## Knl1 Outer kinetochore KNL1 complex subunit KNL1 in Mus musculus

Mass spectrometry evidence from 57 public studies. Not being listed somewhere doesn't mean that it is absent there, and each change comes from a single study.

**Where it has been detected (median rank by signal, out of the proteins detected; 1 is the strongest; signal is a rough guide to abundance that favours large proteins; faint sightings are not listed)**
ML-1 cells | no. 1100 of 7000 (1 study)
cardiomyocytes | no. 1900 of 5500 (1 study)
E0771 cells | no. 2100 of 6000 (1 study)
blood progenitor cells | no. 2700 of 8300 (1 study)
IMG microglial cells | no. 2700 of 7700 (2 studies, 2200 to 3300)
round spermatids | no. 2900 of 7000 (1 study)
T-cell blasts | no. 2400 of 4100 (1 study)
B cells | no. 3400 of 7500 (1 study)
mast cells | no. 3300 of 6600 (1 study)
embryonic stem cells | no. 3100 of 5700 (10 studies, middle half 2600 to 3500)
lymph node T cells | no. 3500 of 7000 (1 study)
γδT17 cells | no. 3200 of 6100 (1 study)
MutuDC cells | no. 3500 of 6400 (1 study)
embryonic fibroblasts | no. 3700 of 6800 (5 studies, 3300 to 4500)
CD8+ T cells | no. 3900 of 7300 (4 studies, 2300 to 4700)
spermatocytes | no. 4100 of 7000 (1 study)
Th2 cells | no. 4200 of 7200 (2 studies, 4100 to 4200)
B16-F10 cells | no. 4300 of 7400 (1 study)
pluripotent stem cells | no. 4300 of 7000 (1 study)
Hepa 1-6 cells | no. 4600 of 7800 (1 study)
Th17 cells | no. 4100 of 6000 (1 study)
T cells | no. 4700 of 7400 (1 study)
bone marrow inflammatory monocytes | no. 4500 of 6700 (1 study)
somites | no. 5200 of 7500 (1 study)

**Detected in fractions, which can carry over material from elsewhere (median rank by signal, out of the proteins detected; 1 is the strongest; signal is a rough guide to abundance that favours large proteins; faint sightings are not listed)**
embryonic stem cells, mitotic chromosomes | no. 350 of 3100 (1 study)

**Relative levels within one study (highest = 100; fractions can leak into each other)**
fractions of neural stem cells: nucleus 100, cytosol 28, whole 25

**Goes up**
B cells purified from lymph nodes of adult C57BL/6 mice; anti-CD40 + IL-4 (40 h) vs naive: quantified only in CD40 + IL-4 (n=3)
B cells purified from lymph nodes of adult C57BL/6 mice; anti-IgM (40 h) vs naive: quantified only in IgM (n=3)
B cells purified from lymph nodes of adult C57BL/6 mice; anti-IgM + anti-CD40 (40 h) vs naive: quantified only in IgM + CD40 (n=3)
B cells purified from lymph nodes of adult C57BL/6 mice; anti-IgM + anti-CD40 + IL-4 (40 h) vs naive: quantified only in IgM + CD40 + IL-4 (n=3)
B cells purified from lymph nodes of adult C57BL/6 mice; anti-IgM + IL-4 (40 h) vs naive: quantified only in IgM + IL-4 (n=3)
mouse C3H10T1/2 cells; Acly shRNA knockdown vs control: 1.9× (n=3)
activated OT-1 CD8 T cells expanded in culture from mouse lymph nodes, fixed and sorted by cell cycle phase; S phase vs late G1 phase: 2.5× (n=3)
activated OT-1 CD8 T cells expanded in culture from mouse lymph nodes, fixed and sorted by cell cycle phase; G2 and M phase vs late G1 phase: 3.5× (n=3)
CD8+ T cells from wild-type mice; CD3/CD28 stimulation for 48 h vs not stimulated, Foxk1 knockout: quantified only in KO 48 h (n=4)
mouse embryonic stem cells (E14TG2a) differentiated towards epiblast-like cells; 24 h of epiblast-like cell induction vs untreated: 1.9× (n=4)
mouse embryonic stem cells (E14TG2a) differentiated towards epiblast-like cells; 48 h of epiblast-like cell induction vs untreated: 1.6× (n=4)
immortalized adult-derived mouse microglial (IMG) cells; interleukin-4 (24 h) vs untreated, in Kdm5b knockout cells: 1.6× (n=3)
immortalized adult-derived mouse microglial (IMG) cells; Kdm5b knockout pool vs wild type, both with 50 mM ethanol for 24 h: 1.5× (n=3)
cultured primary mouse mast cells; IgE and IL-4 vs untreated: 2.1× (n=4)
oocyte-like cells (mini-oocytes) induced in culture from mouse embryonic stem cells vs fully grown oocytes collected from ovaries of mice; 4F mini-oocytes (day 21) vs in vivo fully grown oocytes: 1.7× (n=3)
sorted male germ cells from mouse testis; early pachytene vs zygotene spermatocytes: 2.2× (n=3)

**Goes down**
primary B cells from mouse lymph nodes, activated in culture; rapamycin vs no rapamycin, both with anti-IgM + anti-CD40 + IL-4: quantified only in IgM+CD40+IL-4 (n=3)
splenic CD23+ B cells from mice, purified and stimulated in vitro; TLR9 ligand added vs none, in wild-type B cells stimulated with anti-IgM and anti-CD40: 1.5× (n=4)
splenic CD23+ B cells from mice, purified and stimulated in vitro; TLR9 ligand added vs none, in Rock1 knockout B cells stimulated with anti-IgM and anti-CD40: 1.7× (n=4)
epiblast-like cells differentiated for 48 h from mouse J1 embryonic stem cells vs naive mouse J1 embryonic stem cells cultured in 2i/LIF; epiblast-like cells (48 h differentiation) vs naive embryonic stem cells, both wild type: 3.5× (n=3)
mouse EPP2 pancreatic cancer cells with doxycycline-induced Cas9; Ctu1 knockout vs control, both with 50 nM rapamycin: 1.6× (n=5)
mouse EPP2 pancreatic cancer cells with doxycycline-induced Cas9; Elp3 knockout vs control, both with 50 nM rapamycin: 1.6× (n=5)
mouse EPP2 pancreatic cancer cells with doxycycline-induced Cas9; 50 nM rapamycin (40 h) vs DMSO in Ctu1 knockout cells: 1.6× (n=5)
mouse EPP2 pancreatic cancer cells with doxycycline-induced Cas9; 50 nM rapamycin (40 h) vs DMSO in Elp3 knockout cells: 1.5× (n=5)
immortalized mouse macrophages with CRISPR MARCKS knockout; LPS (6 h) vs untreated, in MARCKS knockout cells: 2.6× (n=3)
cultured primary mouse mast cells; IgE and IL-33 vs untreated: 2.7× (n=4)
cultured primary mouse mast cells; IL-4 and IL-33 vs untreated: 1.8× (n=4)
cultured primary mouse mast cells; IgE, IL-4 and IL-33 vs untreated: 3.1× (n=4)
sorted male germ cells from mouse testis; round spermatids vs late diplotene spermatocytes: 3× (n=3)
spleen of C57BL/6J mice; 4 weeks vs 1 week of age: 1.9× (n=10)

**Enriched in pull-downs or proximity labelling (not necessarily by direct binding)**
microcystin-LR bead pull-downs from mouse embryonic fibroblasts; microcystin-LR beads vs empty beads, double knockout cells: 2.8× (n=3)
mitotic lysate pellet of metaphase-arrested mouse E14Tg2a embryonic stem cells; flow-sorted mitotic chromosomes vs mitotic lysate pellet: 6.1× (n=3)
streptavidin pull-downs from mouse embryonic stem cells expressing a p300 proximity-labelling fusion; biotin-labelled p300 proximity pull-down vs no-biotin control: quantified only in Plus biotin (n=6)
streptavidin pull-downs of biotinylated proteins from S-phase synchronized mouse NIH3T3 cells; MCM2-TurboID pull-down vs control: quantified only in MCM2 (n=2)
streptavidin pull-downs of biotinylated proteins from S-phase synchronized mouse NIH3T3 cells; POLE3-TurboID pull-down vs control: quantified only in POLE3 (n=2)
streptavidin pull-downs of APEX2-biotinylated proteins from the substantia nigra pars compacta of adult mice with Anxa1-Cre-targeted dopamine neurons; Anxa1-Cre APEX2 pull-down vs Cre-negative control, Lrrk2 G2019S vehicle: quantified only in G2019S vehicle (n=3)

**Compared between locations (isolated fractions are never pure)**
Mus musculus; dorsal spinal cord vs dorsal root ganglia: quantified only in Spinal cord (n=6)
mouse neural stem cells; nucleus vs whole cell input: 4.1× higher (n=4)
mouse neural stem cells; nucleus vs cytosol: 3.5× higher (n=4)

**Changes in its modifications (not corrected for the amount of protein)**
S32 phosphorylation (Q66JQ7): mouse NIH3T3 cell clones stably expressing human Erk1; day 3 vs day 1 after plating, wild-type Erk1: 3× lower (n=3)
S32 phosphorylation (Q66JQ7): mouse NIH3T3 cell clones stably expressing human Erk1; day 3 vs day 1 after plating, Erk1 R84H: 3.9× lower (n=3)
S398 phosphorylation (Q66JQ7): Erk1-knockout, Erk2-null mouse embryonic stem cells expressing analogue-sensitive Erk2 Q103A and inducible cRAF-ErT2; 4OHT induction of cRAF-ErT2 (2 h) vs non-induced, both with DMSO: 2× higher (n=3)
S398 phosphorylation (Q66JQ7): Erk1-knockout, Erk2-null mouse embryonic stem cells expressing analogue-sensitive Erk2 Q103A and inducible cRAF-ErT2; 1-NM-PP1 vs DMSO pretreatment, both with 4OHT induction: 1.8× lower (n=3)
S60 phosphorylation (Q66JQ7): ULK1/ULK2 double knockout mouse embryonic fibroblasts; HBSS starvation (1 h) vs fed DMEM, in ULK1-re-expressing cells: 1.8× lower (n=5)
S60 phosphorylation (Q66JQ7): Erk1-knockout, Erk2-null mouse embryonic stem cells expressing analogue-sensitive Erk2 Q103A and inducible cRAF-ErT2; 4OHT induction of cRAF-ErT2 (2 h) vs non-induced, both with DMSO: 3.4× higher (n=3)
S60 phosphorylation (Q66JQ7): Erk1-knockout, Erk2-null mouse embryonic stem cells expressing analogue-sensitive Erk2 Q103A and inducible cRAF-ErT2; 1-NM-PP1 vs DMSO pretreatment, both with 4OHT induction: 2.7× lower (n=3)
S60 phosphorylation (Q66JQ7): mouse NIH3T3 cell clones stably expressing human Erk1; day 3 vs day 1 after plating, wild-type Erk1: 3.3× lower (n=3)
S794 phosphorylation (Q66JQ7): ULK1/ULK2 double knockout mouse embryonic fibroblasts; HBSS starvation (1 h) vs fed DMEM, in ULK1-re-expressing cells: 1.7× lower (n=5)
S796 phosphorylation (Q66JQ7): Erk1-knockout, Erk2-null mouse embryonic stem cells expressing analogue-sensitive Erk2 Q103A and inducible cRAF-ErT2; 4OHT induction of cRAF-ErT2 (2 h) vs non-induced, both with DMSO: 2.7× higher (n=3)
S796 phosphorylation (Q66JQ7): Erk1-knockout, Erk2-null mouse embryonic stem cells expressing analogue-sensitive Erk2 Q103A and inducible cRAF-ErT2; 1-NM-PP1 vs DMSO pretreatment, both with 4OHT induction: 2.3× lower (n=3)